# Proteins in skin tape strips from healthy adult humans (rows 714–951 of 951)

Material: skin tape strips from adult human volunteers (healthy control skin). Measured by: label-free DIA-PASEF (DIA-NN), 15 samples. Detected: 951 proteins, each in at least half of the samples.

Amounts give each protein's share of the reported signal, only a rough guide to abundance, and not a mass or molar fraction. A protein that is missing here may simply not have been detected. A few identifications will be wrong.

Toll-like receptor 3 (TLR3)	43 ppm
Protein FAM3C (FAM3C)	43 ppm
Protein FAM25A (FAM25A/FAM25C/FAM25G)	43 ppm
Programmed cell death protein 6 (PDCD6)	43 ppm
AP-2 complex subunit alpha-2 (AP2A2)	43 ppm
Heat shock protein HSP 90-alpha (HSP90AA1)	43 ppm
Deaminated glutathione amidase (NIT1)	42 ppm
BTB/POZ domain-containing protein KCTD4 (KCTD4)	42 ppm
Apolipoprotein B-100 (APOB)	42 ppm
Peptidyl-prolyl cis-trans isomerase B (PPIB)	42 ppm
Interleukin-18 (IL18)	42 ppm
Supervillin (SVIL)	42 ppm
Interleukin-1 receptor antagonist protein (IL1RN)	42 ppm
Ceruloplasmin (CP)	41 ppm
Putative hydrolase DDAH2 (DDAH2)	41 ppm
CD44 antigen (CD44)	41 ppm
7-dehydrocholesterol reductase (DHCR7)	40 ppm
Phosphorylase b kinase gamma catalytic chain, liver/testis isoform (PHKG2)	40 ppm
C-reactive protein (CRP)	40 ppm
Ras-related protein Rab-21 (RAB21)	40 ppm
Beta-1,4-galactosyltransferase 1 (B4GALT1)	40 ppm
Podocalyxin (PODXL)	39 ppm
Phosphoglycerate kinase 1 (PGK1)	39 ppm
Syntaxin-binding protein 3 (STXBP3)	39 ppm
AP-2 complex subunit mu (AP2M1)	39 ppm
Serum amyloid P-component (APCS)	38 ppm
WD repeat-containing protein 5 (WDR5)	38 ppm
Eukaryotic translation initiation factor 4 gamma 1 (EIF4G1)	38 ppm
Signal peptidase complex subunit 3 (SPCS3)	38 ppm
Membrane-associated progesterone receptor component 2 (PGRMC2)	38 ppm
MYG1 exonuclease (MYG1)	38 ppm
Protein-L-isoaspartate(D-aspartate) O-methyltransferase (PCMT1)	37 ppm
Vesicle-trafficking protein SEC22b (SEC22B)	37 ppm
Diablo IAP-binding mitochondrial protein (DIABLO)	37 ppm
Integrin beta-4 (ITGB4)	37 ppm
Large ribosomal subunit protein eL6 (RPL6)	37 ppm
Lactoylglutathione lyase (GLO1)	37 ppm
Small ribosomal subunit protein uS4 (RPS9)	37 ppm
Solute carrier family 49 member 4 (SLC49A4)	36 ppm
Extracellular superoxide dismutase [Cu-Zn] (SOD3)	36 ppm
Plastin-3 (PLS3)	36 ppm
Ubiquitin-like protein 3 (UBL3)	36 ppm
Lactadherin (MFGE8)	35 ppm
Cytosolic phospholipase A2 (PLA2G4A)	35 ppm
Aldehyde dehydrogenase, mitochondrial (ALDH2)	35 ppm
Epidermal growth factor receptor kinase substrate 8-like protein 2 (EPS8L2)	35 ppm
Putative lipid scramblase CLPTM1 (CLPTM1)	34 ppm
Rho guanine nucleotide exchange factor 10-like protein (ARHGEF10L)	34 ppm
Tubulin beta chain (TUBB)	34 ppm
Tropomyosin alpha-4 chain (TPM4)	34 ppm
Lysine-specific histone demethylase 1A (KDM1A)	34 ppm
ER membrane protein complex subunit 6 (EMC6)	34 ppm
Peptidoglycan recognition protein 4 (PGLYRP4)	34 ppm
Mammaglobin-B (SCGB2A1)	33 ppm
V-type proton ATPase subunit B, brain isoform (ATP6V1B2)	33 ppm
Acyl-CoA-binding protein (DBI)	33 ppm
Protein disulfide-isomerase A3 (PDIA3)	33 ppm
Methylmalonyl-CoA epimerase, mitochondrial (MCEE)	33 ppm
Pyrroline-5-carboxylate reductase 3 (PYCR3)	33 ppm
T-complex protein 1 subunit eta (CCT7)	33 ppm
Immunoglobulin heavy constant mu (IGHM)	32 ppm
Transmembrane protease serine 13 (TMPRSS13)	32 ppm
Tapasin (TAPBP)	32 ppm
Vesicular integral-membrane protein VIP36 (LMAN2)	32 ppm
Kallistatin (SERPINA4)	31 ppm
Solute carrier family 25 member 3 (SLC25A3)	31 ppm
Glucose-6-phosphate isomerase (GPI)	31 ppm
Alpha-mannosidase 2C1 (MAN2C1)	31 ppm
Protein S100-A11 (S100A11)	31 ppm
Metal transporter CNNM4 (CNNM4)	31 ppm
Moesin (MSN)	31 ppm
Transmembrane emp24 domain-containing protein 3 (TMED3)	31 ppm
Very long chain fatty acid elongase 4 (ELOVL4)	30 ppm
UDP-glucose:glycoprotein glucosyltransferase 1 (UGGT1)	30 ppm
Methylthioribulose-1-phosphate dehydratase (APIP)	30 ppm
Gigaxonin (GAN)	30 ppm
Apoptosis-inducing factor 1, mitochondrial (AIFM1)	30 ppm
Guanine deaminase (GDA)	30 ppm
Alpha-crystallin B chain (CRYAB)	30 ppm
Destrin (DSTN)	30 ppm
BAR/IMD domain-containing adapter protein 2 (BAIAP2)	30 ppm
Endonuclease/exonuclease/phosphatase family domain-containing protein 1 (EEPD1)	30 ppm
Zinc finger ZZ-type and EF-hand domain-containing protein 1 (ZZEF1)	29 ppm
Protein TFG (TFG)	29 ppm
IST1 homolog (IST1)	29 ppm
Protein O-mannosyl-transferase TMTC3 (TMTC3)	29 ppm
Gamma-enolase (ENO2)	28 ppm
ADP-ribosylation factor-like protein 1 (ARL1)	28 ppm
Large ribosomal subunit protein eL22 (RPL22)	28 ppm
Citrate synthase, mitochondrial (CS)	28 ppm
T-complex protein 1 subunit theta (CCT8)	28 ppm
C-type lectin domain family 2 member A (CLEC2A)	28 ppm
Stromal interaction molecule 1 (STIM1)	28 ppm
Actin-related protein 2/3 complex subunit 2 (ARPC2)	28 ppm
Grancalcin (GCA)	27 ppm
Fibrinogen gamma chain (FGG)	27 ppm
Long-chain-fatty-acid--CoA ligase 1 (ACSL1)	27 ppm
11-beta-hydroxysteroid dehydrogenase 1 (HSD11B1)	27 ppm
NADH dehydrogenase [ubiquinone] 1 beta subcomplex subunit 3 (NDUFB3)	27 ppm
Prolyl endopeptidase (PREP)	27 ppm
Complement component 1 Q subcomponent-binding protein, mitochondrial (C1QBP)	27 ppm
Protein HTATIP2 (HTATIP2)	27 ppm
Tubulin polymerization-promoting protein family member 3 (TPPP3)	27 ppm
Dual oxidase 1 (DUOX1)	27 ppm
Dipeptidyl peptidase 3 (DPP3)	27 ppm
ATP-dependent (S)-NAD(P)H-hydrate dehydratase (NAXD)	27 ppm
Glutamine synthetase (GLUL)	26 ppm
Cystatin-C (CST3)	26 ppm
Dynamin-2 (DNM2)	26 ppm
Transient receptor potential cation channel subfamily M member 4 (TRPM4)	26 ppm
Torsin-1A-interacting protein 1 (TOR1AIP1)	26 ppm
T-complex protein 1 subunit alpha (TCP1)	26 ppm
Zinc transporter 7 (SLC30A7)	26 ppm
Ankyrin repeat domain-containing protein 22 (ANKRD22)	26 ppm
Glyoxalase domain-containing protein 4 (GLOD4)	26 ppm
FACT complex subunit SPT16 (SUPT16H)	26 ppm
Ras-related protein Rap-2b (RAP2B)	26 ppm
Actin-related protein 2/3 complex subunit 5-like protein (ARPC5L)	25 ppm
Protein XRP2 (RP2)	25 ppm
Endoplasmic reticulum resident protein 44 (ERP44)	25 ppm
Sorting nexin-5 (SNX5)	25 ppm
Protein EFR3 homolog A (EFR3A)	25 ppm
Kelch-like protein 18 (KLHL18)	25 ppm
Actin-related protein 2/3 complex subunit 5 (ARPC5)	25 ppm
3-oxoacyl-[acyl-carrier-protein] reductase (CBR4)	25 ppm
1-phosphatidylinositol 4,5-bisphosphate phosphodiesterase delta-3 (PLCD3)	24 ppm
Plasminogen (PLG)	24 ppm
Glycolipid transfer protein (GLTP)	24 ppm
Small ribosomal subunit protein uS8 (RPS15A)	24 ppm
Complement C4-A (C4A)	24 ppm
Plasma protease C1 inhibitor (SERPING1)	24 ppm
S-formylglutathione hydrolase (ESD)	24 ppm
Ankyrin-3 (ANK3)	24 ppm
Ubiquitin thioesterase OTUB1 (OTUB1)	24 ppm
Endoplasmic reticulum membrane protein complex subunit 7 (EMC7)	24 ppm
Rab GDP dissociation inhibitor alpha (GDI1)	24 ppm
Ribokinase (RBKS)	23 ppm
ATP-dependent 6-phosphofructokinase, liver type (PFKL)	23 ppm
Elongation factor 1-delta (EEF1D)	23 ppm
Host cell factor 1 (HCFC1)	23 ppm
Cullin-associated NEDD8-dissociated protein 1 (CAND1)	23 ppm
ATP-dependent RNA helicase DDX39A (DDX39A)	22 ppm
Putative nucleoside diphosphate kinase (NME2P1)	22 ppm
Cytochrome c oxidase subunit 5B, mitochondrial (COX5B)	22 ppm
BPI fold-containing family A member 1 (BPIFA1)	22 ppm
NADH dehydrogenase [ubiquinone] 1 beta subcomplex subunit 1 (NDUFB1)	22 ppm
Serine/threonine-protein phosphatase PP1-alpha catalytic subunit (PPP1CA)	22 ppm
Signal recognition particle receptor subunit beta (SRPRB)	22 ppm
Large ribosomal subunit protein uL4 (RPL4)	22 ppm
Protein SET (SET)	22 ppm
Prohibitin-2 (PHB2)	21 ppm
Ras-related protein Rab-3D (RAB3D)	21 ppm
Omega-amidase NIT2 (NIT2)	21 ppm
Probable ATP-dependent RNA helicase DDX17 (DDX17)	21 ppm
PDZ and LIM domain protein 5 (PDLIM5)	21 ppm
Involucrin (IVL)	21 ppm
Glutathione S-transferase LANCL1 (LANCL1)	21 ppm
Attractin (ATRN)	21 ppm
Nicotinamide phosphoribosyltransferase (NAMPT)	21 ppm
D-3-phosphoglycerate dehydrogenase (PHGDH)	21 ppm
Actin-related protein 2 (ACTR2)	20 ppm
Sigma non-opioid intracellular receptor 1 (SIGMAR1)	20 ppm
Arginine--tRNA ligase, cytoplasmic (RARS1)	20 ppm
Ras-related protein Rab-1B (RAB1B)	20 ppm
Ubiquitin carboxyl-terminal hydrolase 5 (USP5)	20 ppm
SPRY domain-containing protein 3 (SPRYD3)	20 ppm
High mobility group protein B1-like 1 (HMGB1P1)	20 ppm
T-complex protein 1 subunit gamma (CCT3)	20 ppm
E3 ubiquitin-protein ligase RNF170 (RNF170)	19 ppm
Prothrombin (F2)	19 ppm
Single-stranded DNA-binding protein, mitochondrial (SSBP1)	19 ppm
Membrane-bound glycerophospholipid O-acyltransferase 2 (MBOAT2)	19 ppm
Beta-galactosidase-1-like protein 2 (GLB1L2)	19 ppm
Alpha-1,3-mannosyl-glycoprotein 2-beta-N-acetylglucosaminyltransferase (MGAT1)	19 ppm
Mitogen-activated protein kinase 13 (MAPK13)	19 ppm
Carbonyl reductase [NADPH] 1 (CBR1)	19 ppm
Syntaxin-binding protein 5 (STXBP5)	18 ppm
Cell cycle and apoptosis regulator protein 2 (CCAR2)	18 ppm
Transthyretin (TTR)	18 ppm
Protein scribble homolog (SCRIB)	18 ppm
Small ribosomal subunit protein uS2B (RPSA2/RPSA)	18 ppm
D-aminoacyl-tRNA deacylase 2 (DTD2)	18 ppm
Large ribosomal subunit protein uL5 (RPL11)	18 ppm
Alpha/beta hydrolase domain-containing protein 17B (ABHD17B)	17 ppm
1-phosphatidylinositol 4,5-bisphosphate phosphodiesterase delta-1 (PLCD1)	17 ppm
Vitamin K epoxide reductase complex subunit 1 (VKORC1)	17 ppm
Leucine-rich repeat-containing protein 57 (LRRC57)	17 ppm
Large ribosomal subunit protein uL15 (RPL27A)	17 ppm
ATP synthase F(0) complex subunit g, mitochondrial (ATP5MG)	17 ppm
Long-chain fatty acid transport protein 4 (SLC27A4)	16 ppm
Elongation factor 1-beta (EEF1B2)	16 ppm
Ubiquitin-like modifier-activating enzyme 1 (UBA1)	16 ppm
Ras-related protein Rab-9A (RAB9A)	16 ppm
Heterogeneous nuclear ribonucleoproteins A2/B1 (HNRNPA2B1)	16 ppm
Small ribosomal subunit protein uS17 (RPS11)	16 ppm
Gasdermin-C (GSDMC)	16 ppm
Mitogen-activated protein kinase 1 (MAPK1)	16 ppm
Ras-related protein Rab-5B (RAB5B)	16 ppm
Signal peptidase complex catalytic subunit SEC11C (SEC11C)	16 ppm
26S proteasome regulatory subunit 6A (PSMC3)	16 ppm
Large ribosomal subunit protein uL11 (RPL12)	16 ppm
Small COPII coat GTPase SAR1A (SAR1A)	16 ppm
Actin-related protein 2/3 complex subunit 3 (ARPC3)	16 ppm
F-actin-capping protein subunit alpha-2 (CAPZA2)	15 ppm
Heat shock 70 kDa protein 13 (HSPA13)	15 ppm
Aspartate--tRNA ligase, cytoplasmic (DARS1)	15 ppm
NADPH--cytochrome P450 reductase (POR)	15 ppm
Small ribosomal subunit protein uS5 (RPS2)	15 ppm
Interleukin-34 (IL34)	15 ppm
Glycogen phosphorylase, brain form (PYGB)	15 ppm
Leucine-rich repeat-containing protein 15 (LRRC15)	15 ppm
3-ketoacyl-CoA thiolase, peroxisomal (ACAA1)	15 ppm
Leukotriene A-4 hydrolase (LTA4H)	15 ppm
Thiol S-methyltransferase TMT1A (TMT1A)	14 ppm
V-type proton ATPase catalytic subunit A (ATP6V1A)	14 ppm
GTP-binding nuclear protein Ran (RAN)	14 ppm
WD40 repeat-containing protein SMU1 (SMU1)	14 ppm
Myelin protein zero-like protein 3 (MPZL3)	14 ppm
Magnesium transporter NIPA4 (NIPAL4)	14 ppm
Large ribosomal subunit protein uL30 (RPL7)	14 ppm
Polyadenylate-binding protein 1 (PABPC1)	14 ppm
Catenin alpha-1 (CTNNA1)	14 ppm
Membrane-bound acylglycerophosphatidylinositol O-acyltransferase MBOAT7 (MBOAT7)	14 ppm
Ras-related protein Rab-22A (RAB22A)	14 ppm
Obg-like ATPase 1 (OLA1)	13 ppm
Adenylate kinase isoenzyme 1 (AK1)	13 ppm
BTB/POZ domain-containing protein KCTD12 (KCTD12)	13 ppm
Tropomyosin alpha-1 chain (TPM1)	13 ppm
B-cell receptor-associated protein 29 (BCAP29)	12 ppm
Glutamine--tRNA ligase (QARS1)	12 ppm
Ras-related protein Rab-8A (RAB8A)	11 ppm
Protein unc-45 homolog A (UNC45A)	11 ppm
U6 snRNA-associated Sm-like protein LSm3 (LSM3)	11 ppm
Stomatin (STOM)	10 ppm
SUN domain-containing protein 1 (SUN1)	10 ppm
Syntaxin-11 (STX11)	10 ppm
Serine protease 27 (PRSS27)	9.8 ppm
Platelet-activating factor acetylhydrolase IB subunit alpha1 (PAFAH1B3)	7.4 ppm